# Saccharomyces cerevisiae Ribonucleases P/MRP protein subunit POP1 (POP1) [P41812]

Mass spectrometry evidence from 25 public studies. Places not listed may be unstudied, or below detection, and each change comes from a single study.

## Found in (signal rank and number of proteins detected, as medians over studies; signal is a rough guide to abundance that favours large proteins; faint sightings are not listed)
  cultured cells | rank 2100 of 3800 (19 studies, middle half 2000 to 2400)

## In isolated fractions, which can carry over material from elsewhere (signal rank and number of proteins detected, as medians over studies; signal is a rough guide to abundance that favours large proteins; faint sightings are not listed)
  cultured cells, carbonate-washed membranes | rank 760 of 2900 (1 study)
  cultured cells, chromatin | rank 1100 of 4300 (2 studies, 1000 to 1300)

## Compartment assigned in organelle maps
  cytosol | yeast cells

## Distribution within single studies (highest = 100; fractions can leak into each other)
  fractions of cultured cells: carbonate-washed membranes 100, crude membranes 49, ER membranes, Rtn1 immunoisolation 44, whole 44

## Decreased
  wild-type Saccharomyces cerevisiae cells grown in SCD medium | tunicamycin (4 h) vs untreated, in rpn4 deletion cells | 2.3× (n=4)
  whole-cell homogenate of Saccharomyces cerevisiae (strain SSY122) cells grown in SCD medium | 2 ug/ml tunicamycin (3 h) vs untreated | 2.2× (n=3)

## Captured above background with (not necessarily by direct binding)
  anti-GFP pull-downs from Saccharomyces cerevisiae cells grown in galactose medium | Hsp78-GFP pull-down vs control pull-down | quantified only in WT Hsp78-GFP (n=4)
  anti-FLAG pull-downs from Saccharomyces cerevisiae cells | FLAG-tagged Jlp2 pull-down vs HA-tagged Jlp2 control | 91× (n=4)

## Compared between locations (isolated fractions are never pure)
  Saccharomyces cerevisiae cells expressing Elo3 bait grown in SCD complete medium | Elo3-isolated ER membranes vs whole cell lysate | 2.2× higher (n=3)
  Saccharomyces cerevisiae cells expressing Rtn1 bait grown in SCD complete medium | Rtn1-isolated ER membranes vs whole cell lysate | 2.2× higher (n=3)

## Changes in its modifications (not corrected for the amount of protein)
  S527 phosphorylation (P41812): Saccharomyces cerevisiae wild-type cells grown in synthetic dextrose complete medium | nitrogen starvation vs exponential growth, wild type | 3.8× lower (n=6)